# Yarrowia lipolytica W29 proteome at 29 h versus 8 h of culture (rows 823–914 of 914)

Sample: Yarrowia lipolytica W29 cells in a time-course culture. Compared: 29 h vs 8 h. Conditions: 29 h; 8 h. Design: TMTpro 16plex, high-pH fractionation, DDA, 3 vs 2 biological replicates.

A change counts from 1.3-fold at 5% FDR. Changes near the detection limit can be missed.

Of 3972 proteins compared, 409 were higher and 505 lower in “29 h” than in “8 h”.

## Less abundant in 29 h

| gene or accession | description | fold change | q |
| --- | --- | --- | --- |
| DUS3 | Note:Similar to DUS3 tRNA-dihydrouridine(47) synthase | 1.4-fold | 0.02 |
| YALI_ATCC20460_E005320.1 | Note:Similar to MET6 5-methyltetrahydropteroyltriglutamate--homocysteine methyltransferase (Candida albicans (strain SC5314 / ATCC MYA-2876)) | 1.4-fold | 0.03 |
| YALI_ATCC20460_E001080.1 | Note:Similar to RIB1 GTP cyclohydrolase-2 (Meyerozyma guilliermondii (strain ATCC 6260 / CBS 566 / DSM 6381 / JCM 1539 / NBRC 10279 / NRRL Y-324)) | 1.4-fold | 0.02 |
| YALI_ATCC20460_F012300.1 | Note:Similar to MES1 Methionine--tRNA ligase, cytoplasmic (Saccharomyces cerevisiae (strain ATCC 204508 / S288c)) | 1.4-fold | 0.02 |
| RPS1 | Note:Similar to RPS1 Small ribosomal subunit protein eS1 (Yarrowia lipolytica (strain CLIB 122 / E 150)) | 1.4-fold | 0.02 |
| YALI_ATCC20460_E009130.1 | Note:Similar to RPL5 Large ribosomal subunit protein uL18 (Candida albicans (strain SC5314 / ATCC MYA-2876)) | 1.4-fold | 0.02 |
| YALI_ATCC20460_F003660.1 | Note:Similar to lsm2 U6 snRNA-associated Sm-like protein LSm2 (Schizosaccharomyces pombe (strain 972 / ATCC 24843)) | 1.4-fold | 0.03 |
| YALI_ATCC20460_C007360.1 | Note:Similar to PRE9 Proteasome subunit alpha type-3 (Saccharomyces cerevisiae (strain ATCC 204508 / S288c)) | 1.4-fold | 0.02 |
| DCN1 | Note:Similar to DCN1 Defective in cullin neddylation protein 1 (Yarrowia lipolytica (strain CLIB 122 / E 150)) | 1.4-fold | 0.03 |
| KAR2 | Note:Similar to KAR2 Endoplasmic reticulum chaperone BiP (Yarrowia lipolytica (strain CLIB 122 / E 150)) | 1.4-fold | 0.02 |
| YALI_ATCC20460_F010390.1 | Note:Similar to RPL8B Large ribosomal subunit protein eL8B (Candida albicans (strain SC5314 / ATCC MYA-2876)) | 1.4-fold | 0.02 |
| GUA1 | Note:Similar to GUA1 GMP synthase [glutamine-hydrolyzing] (Yarrowia lipolytica (strain CLIB 122 / E 150)) | 1.4-fold | 0.03 |
| YALI_ATCC20460_F002750.1 | Note:Similar to PRE8 Proteasome subunit alpha type-2 (Saccharomyces cerevisiae (strain ATCC 204508 / S288c)) | 1.4-fold | 0.03 |
| YALI_ATCC20460_E009720.1 | Note:Similar to RPS3 Small ribosomal subunit protein uS3 (Saccharomyces cerevisiae (strain ATCC 204508 / S288c)) | 1.4-fold | 0.01 |
| YALI_ATCC20460_F005680.1 | Note:Similar to NSR1 Nuclear localization sequence-binding protein (Saccharomyces cerevisiae (strain ATCC 204508 / S288c)) | 1.4-fold | 0.03 |
| BNA1 | Note:Similar to BNA1 3-hydroxyanthranilate 3,4-dioxygenase (Yarrowia lipolytica (strain CLIB 122 / E 150)) | 1.4-fold | 0.02 |
| YALI_ATCC20460_D009140.1 | Note:Similar to SHM1 Serine hydroxymethyltransferase, mitochondrial (Candida albicans) | 1.4-fold | 0.03 |
| YALI_ATCC20460_C008350.1 | Note:Similar to LSG1 Large subunit GTPase 1 (Saccharomyces cerevisiae (strain ATCC 204508 / S288c)) | 1.4-fold | 0.02 |
| YALI_ATCC20460_E005420.1 | Note:Similar to cdb4 Curved DNA-binding protein (Schizosaccharomyces pombe (strain 972 / ATCC 24843)) | 1.4-fold | 0.02 |
| YALI_ATCC20460_A000040.1 | Note:Similar to SSB1 Ribosome-associated molecular chaperone SSB1 (Candida albicans (strain WO-1)) | 1.4-fold | 0.02 |
| YALI_ATCC20460_E010220.1 | Note:Similar to MRPL17 Large ribosomal subunit protein mL46 (Saccharomyces cerevisiae (strain ATCC 204508 / S288c)) | 1.4-fold | 0.03 |
| YALI_ATCC20460_F006680.1 | Note:Similar to YALI0F16005g Eukaryotic translation initiation factor 3 subunit H (Yarrowia lipolytica (strain CLIB 122 / E 150)) | 1.4-fold | 0.03 |
| YALI_ATCC20460_D008320.1 | Note:Similar to CCT6 T-complex protein 1 subunit zeta (Saccharomyces cerevisiae (strain ATCC 204508 / S288c)) | 1.4-fold | 0.04 |
| YALI_ATCC20460_E008210.1 | Note:Similar to YGR210C Uncharacterized GTP-binding protein YGR210C (Saccharomyces cerevisiae (strain ATCC 204508 / S288c)) | 1.4-fold | 0.04 |
| YALI_ATCC20460_D002490.1 | Note:Similar to uba2 Ubiquitin-activating enzyme E1-like (Schizosaccharomyces pombe (strain 972 / ATCC 24843)) | 1.4-fold | 0.04 |
| YALI_ATCC20460_C001210.1 | Note:Similar to nuo-10.5 NADH-ubiquinone oxidoreductase 10.5 kDa subunit (Neurospora crassa (strain ATCC 24698 / 74-OR23-1A / CBS 708.71 / DSM 1257 / FGSC 987)) | 1.4-fold | 0.04 |
| YALI_ATCC20460_A003790.1 | Note:Similar to RRS1 Regulator of ribosome biosynthesis (Saccharomyces cerevisiae (strain ATCC 204508 / S288c)) | 1.4-fold | 0.03 |
| YALI_ATCC20460_F000670.1 | Note:Similar to CIMG_07933 Putative triosephosphate isomerase (Coccidioides immitis (strain RS)) | 1.4-fold | 0.02 |
| YALI_ATCC20460_A004800.1 | Note:Similar to gar1 D-galacturonate reductase (Hypocrea jecorina) | 1.4-fold | 0.02 |
| YALI_ATCC20460_B003490.1 | Note:Similar to SPBC25H2.15 Probable 20S rRNA accumulation protein 4 (Schizosaccharomyces pombe (strain 972 / ATCC 24843)) | 1.4-fold | 0.03 |
| YALI_ATCC20460_E002730.1 | Note:Similar to ADF1 Adherence factor (Candida albicans (strain SC5314 / ATCC MYA-2876)) | 1.4-fold | 0.03 |
| YALI_ATCC20460_E008470.1 | Note:Similar to YMR310C Putative methyltransferase YMR310C (Saccharomyces cerevisiae (strain ATCC 204508 / S288c)) | 1.4-fold | 0.04 |
| MGF1 | Note:Similar to StuA Cell pattern formation-associated protein StuA (Gibberella moniliformis (strain M3125 / FGSC 7600)) | 1.4-fold | 0.02 |
| YALI_ATCC20460_E009840.1 | Note:Similar to RPC40 DNA-directed RNA polymerases I and III subunit RPAC1 (Saccharomyces cerevisiae (strain ATCC 204508 / S288c)) | 1.4-fold | 0.05 |
| YALI_ATCC20460_D006930.1 | Note:Similar to YJL055W LOG family protein YJL055W (Saccharomyces cerevisiae (strain ATCC 204508 / S288c)) | 1.4-fold | 0.04 |
| YALI_ATCC20460_C006670.1 | Note:Similar to SPAC6G10.04c Probable proteasome subunit alpha type-6 (Schizosaccharomyces pombe (strain 972 / ATCC 24843)) | 1.4-fold | 0.03 |
| YALI_ATCC20460_E002310.1 | Note:Protein of unknown function | 1.4-fold | 0.04 |
| YALI_ATCC20460_C001140.1 | Note:Similar to SPS19 Peroxisomal 2,4-dienoyl-CoA reductase SPS19 [(3E)-enoyl-CoA-producing] (Saccharomyces cerevisiae (strain ATCC 204508 / S288c)) | 1.4-fold | 0.04 |
| DML1 | Note:Similar to DML1 Protein DML1 (Yarrowia lipolytica (strain CLIB 122 / E 150)) | 1.4-fold | 0.03 |
| YALI_ATCC20460_B004590.1 | Note:Similar to SRP40 Suppressor protein SRP40 (Saccharomyces cerevisiae (strain ATCC 204508 / S288c)) | 1.3-fold | 0.05 |
| YALI_ATCC20460_B000170.1 | Note:Similar to MET13 Methylenetetrahydrofolate reductase 2 (Saccharomyces cerevisiae (strain ATCC 204508 / S288c)) | 1.3-fold | 0.02 |
| YALI_ATCC20460_C001820.1 | Note:Similar to tif471 Eukaryotic translation initiation factor 4 gamma (Schizosaccharomyces pombe (strain 972 / ATCC 24843)) | 1.3-fold | 0.04 |
| YALI_ATCC20460_F000200.1 | Note:Similar to glpK Glycerol kinase (Brucella anthropi (strain ATCC 49188 / DSM 6882 / CCUG 24695 / JCM 21032 / LMG 3331 / NBRC 15819 / NCTC 12168 / Alc 37)) | 1.3-fold | 0.03 |
| YALI_ATCC20460_A000240.1 | Note:Similar to TAE1 Alpha N-terminal protein methyltransferase 1 (Saccharomyces cerevisiae (strain ATCC 204508 / S288c)) | 1.3-fold | 0.04 |
| YALI_ATCC20460_A004070.1 | Note:Similar to SRM1 Guanine nucleotide exchange factor SRM1 (Saccharomyces cerevisiae (strain ATCC 204508 / S288c)) | 1.3-fold | 0.04 |
| GSP1 | Note:Similar to GSP1 GTP-binding nuclear protein GSP1/Ran (Yarrowia lipolytica (strain CLIB 122 / E 150)) | 1.3-fold | 0.02 |
| YALI_ATCC20460_E010120.1 | Note:Similar to CDC60 Leucine--tRNA ligase, cytoplasmic (Saccharomyces cerevisiae (strain ATCC 204508 / S288c)) | 1.3-fold | 0.02 |
| YALI_ATCC20460_D003350.1 | Note:Similar to PLB3 Lysophospholipase 3 (Candida albicans) | 1.3-fold | 0.03 |
| YALI_ATCC20460_C003740.1 | Note:Similar to TEF Elongation factor 1-alpha (Yarrowia lipolytica (strain CLIB 122 / E 150)) | 1.3-fold | 0.02 |
| YALI_ATCC20460_A000120.1 | Note:Similar to EFT1 Elongation factor 2 (Komagataella pastoris) | 1.3-fold | 0.03 |
| YALI_ATCC20460_B005780.1 | Note:Similar to APE2 Aminopeptidase 2, mitochondrial (Saccharomyces cerevisiae (strain ATCC 204508 / S288c)) | 1.3-fold | 0.03 |
| YALI_ATCC20460_B009190.1 | Note:Similar to RSM19 Small ribosomal subunit protein uS19m (Saccharomyces cerevisiae (strain ATCC 204508 / S288c)) | 1.3-fold | 0.04 |
| YALI_ATCC20460_A005470.1 | Note:Similar to TOS1 Probable circularly permuted 1,3-beta-glucanase TOS1 (Saccharomyces cerevisiae (strain ATCC 204508 / S288c)) | 1.3-fold | 0.05 |
| URA3 | Note:Similar to URA3 Orotidine 5'-phosphate decarboxylase (Yarrowia lipolytica (strain CLIB 122 / E 150)) | 1.3-fold | 0.03 |
| YALI_ATCC20460_F013070.1 | Note:Similar to SPBC29A3.06 Probable U3 small nucleolar RNA-associated protein 18 (Schizosaccharomyces pombe (strain 972 / ATCC 24843)) | 1.3-fold | 0.05 |
| YALI_ATCC20460_F004830.1 | Note:Similar to CCT2 T-complex protein 1 subunit beta (Saccharomyces cerevisiae (strain ATCC 204508 / S288c)) | 1.3-fold | 0.03 |
| YALI_ATCC20460_C007510.1 | Note:Protein of unknown function | 1.3-fold | 0.05 |
| EFM7 | Note:Similar to EFM7 Protein N-terminal and lysine N-methyltransferase EFM7 (Yarrowia lipolytica (strain CLIB 122 / E 150)) | 1.3-fold | 0.03 |
| YALI_ATCC20460_E000540.1 | Note:Similar to PWP1 Periodic tryptophan protein 1 (Saccharomyces cerevisiae (strain ATCC 204508 / S288c)) | 1.3-fold | 0.03 |
| YlCPR1 | Note:Similar to cprA NADPH--cytochrome P450 reductase (Aspergillus fumigatus (strain ATCC MYA-4609 / CBS 101355 / FGSC A1100 / Af293)) | 1.3-fold | 0.04 |
| YALI_ATCC20460_C004970.1 | Note:Similar to rsc7 Chromatin structure-remodeling complex subunit rsc7 (Schizosaccharomyces pombe (strain 972 / ATCC 24843)) | 1.3-fold | 0.03 |
| YALI_ATCC20460_F005270.1 | Note:Similar to AN10778 DnaJ homolog 1, mitochondrial (Emericella nidulans (strain FGSC A4 / ATCC 38163 / CBS 112.46 / NRRL 194 / M139)) | 1.3-fold | 0.03 |
| YALI_ATCC20460_B005620.1 | Note:Similar to PRE6 Proteasome subunit alpha type-4 (Saccharomyces cerevisiae (strain ATCC 204508 / S288c)) | 1.3-fold | 0.02 |
| YALI_ATCC20460_D008420.1 | Note:Similar to CCT3 T-complex protein 1 subunit gamma (Saccharomyces cerevisiae (strain ATCC 204508 / S288c)) | 1.3-fold | 0.03 |
| FPR3 | Note:Similar to FPR3 FK506-binding protein 3 (Yarrowia lipolytica (strain CLIB 122 / E 150)) | 1.3-fold | 0.03 |
| YALI_ATCC20460_D004580.1 | Note:Protein of unknown function | 1.3-fold | 0.05 |
| YALI_ATCC20460_B008070.1 | Note:Similar to glt1 Glutamate synthase | 1.3-fold | 0.02 |
| MRD1 | Note:Similar to MRD1 Multiple RNA-binding domain-containing protein 1 (Yarrowia lipolytica (strain CLIB 122 / E 150)) | 1.3-fold | 0.04 |
| YALI_ATCC20460_B006280.1 | Note:Similar to tif225 Translation initiation factor eIF2B subunit epsilon (Schizosaccharomyces pombe (strain 972 / ATCC 24843)) | 1.3-fold | 0.04 |
| CCP1 | Note:Similar to CCP1 Cytochrome c peroxidase, mitochondrial (Yarrowia lipolytica (strain CLIB 122 / E 150)) | 1.3-fold | 0.03 |
| YALI_ATCC20460_D008170.1 | Note:Protein of unknown function | 1.3-fold | 0.02 |
| YALI_ATCC20460_A005530.1 | Note:Similar to MEX67 mRNA export factor MEX67 (Candida albicans (strain SC5314 / ATCC MYA-2876)) | 1.3-fold | 0.04 |
| MRPL2 | Note:Similar to MRPL2 Large ribosomal subunit protein bL27m (Yarrowia lipolytica (strain CLIB 122 / E 150)) | 1.3-fold | 0.03 |
| LYS4 | Note:Similar to LYS4 Homoaconitase, mitochondrial (Yarrowia lipolytica (strain CLIB 122 / E 150)) | 1.3-fold | 0.04 |
| RVB1 | Note:Similar to RVB1 RuvB-like helicase 1 (Yarrowia lipolytica (strain CLIB 122 / E 150)) | 1.3-fold | 0.03 |
| YALI_ATCC20460_F001250.1 | Note:Similar to GCV1 Aminomethyltransferase, mitochondrial (Saccharomyces cerevisiae (strain ATCC 204508 / S288c)) | 1.3-fold | 0.03 |
| YALI_ATCC20460_F011480.1 | Note:Similar to SEC2 Rab guanine nucleotide exchange factor SEC2 (Saccharomyces cerevisiae (strain ATCC 204508 / S288c)) | 1.3-fold | 0.05 |
| YALI_ATCC20460_D003770.1 | Note:Similar to RPT5 26S proteasome regulatory subunit 6A (Saccharomyces cerevisiae (strain ATCC 204508 / S288c)) | 1.3-fold | 0.03 |
| YALI_ATCC20460_E004260.1 | Note:Similar to SCJ1 DnaJ-related protein SCJ1 (Saccharomyces cerevisiae (strain ATCC 204508 / S288c)) | 1.3-fold | 0.04 |
| YALI_ATCC20460_C008190.1 | Note:Similar to RPL3 Large ribosomal subunit protein uL3 (Candida albicans (strain SC5314 / ATCC MYA-2876)) | 1.3-fold | 0.05 |
| YALI_ATCC20460_B001680.1 | Note:Similar to NEW1 | 1.3-fold | 0.04 |
| YALI_ATCC20460_D005140.1 | Note:Protein of unknown function | 1.3-fold | 0.05 |
| YALI_ATCC20460_C006000.1 | Note:Similar to PEX1 Peroxisomal ATPase PEX1 (Arthrobotrys oligospora (strain ATCC 24927 / CBS 115.81 / DSM 1491)) | 1.3-fold | 0.03 |
| YALI_ATCC20460_D001490.1 | Note:Similar to RPN10 26S proteasome regulatory subunit RPN10 (Saccharomyces cerevisiae (strain ATCC 204508 / S288c)) | 1.3-fold | 0.04 |
| YALI_ATCC20460_D010230.1 | Note:Similar to SPAC694.04c MYG1 protein C694.04c (Schizosaccharomyces pombe (strain 972 / ATCC 24843)) | 1.3-fold | 0.04 |
| YALI_ATCC20460_F012390.1 | Note:Similar to ADE6 Phosphoribosylformylglycinamidine synthase (Saccharomyces cerevisiae (strain ATCC 204508 / S288c)) | 1.3-fold | 0.03 |
| YALI_ATCC20460_C002720.1 | Note:Similar to ANB1 Eukaryotic translation initiation factor 5A (Candida albicans (strain SC5314 / ATCC MYA-2876)) | 1.3-fold | 0.03 |
| YALI_ATCC20460_B006320.1 | Note:Similar to AHA1 Hsp90 co-chaperone AHA1 (Saccharomyces cerevisiae (strain ATCC 204508 / S288c)) | 1.3-fold | 0.03 |
| YALI_ATCC20460_E010460.1 | Note:Similar to SPBC543.02c DnaJ homolog subfamily C member 7 homolog (Schizosaccharomyces pombe (strain 972 / ATCC 24843)) | 1.3-fold | 0.03 |
| YALI_ATCC20460_F005050.1 | Note:Similar to YALI0F11957g Succinate dehydrogenase assembly factor 2, mitochondrial (Yarrowia lipolytica (strain CLIB 122 / E 150)) | 1.3-fold | 0.04 |
| YALI_ATCC20460_D004870.1 | Note:Similar to RPT3 26S proteasome regulatory subunit 6B homolog (Saccharomyces cerevisiae (strain ATCC 204508 / S288c)) | 1.3-fold | 0.05 |
| YALI_ATCC20460_B004070.1 | Note:Similar to NOP2 25S rRNA (cytosine(2870)-C(5))-methyltransferase (Saccharomyces cerevisiae (strain ATCC 204508 / S288c)) | 1.3-fold | 0.03 |